== TCDM_04830 (Nucleoporin NSP1-like C-terminal domain-containing protein), Trypanosoma cruzi ==

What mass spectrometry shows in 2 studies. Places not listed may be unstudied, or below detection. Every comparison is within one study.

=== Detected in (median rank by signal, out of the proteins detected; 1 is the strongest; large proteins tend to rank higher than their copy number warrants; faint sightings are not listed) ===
* cultured cells (Trypanosoma cruzi with Rattus norvegicus) — #910 of 3100 (1 study)
* cultured cells — #1400 of 3400 (2 studies, 1000 to 1800)

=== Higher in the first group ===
* metacyclic trypomastigotes vs epimastigotes — Trypanosoma cruzi Sylvio X10 metacyclic trypomastigotes purified from culture vs Trypanosoma cruzi Sylvio X10 epimastigotes from axenic culture — 2x (n=4)
* amastigotes vs epimastigotes — Trypanosoma cruzi Sylvio X10 amastigotes purified from infected H9-C2 cardiomyocyte cultures vs Trypanosoma cruzi Sylvio X10 epimastigotes from axenic culture — 3x (n=4)
* cell-derived trypomastigotes vs epimastigotes — Trypanosoma cruzi Sylvio X10 cell culture-derived trypomastigotes from infected H9-C2 cardiomyocyte cultures vs Trypanosoma cruzi Sylvio X10 epimastigotes from axenic culture — 1.4x (n=4)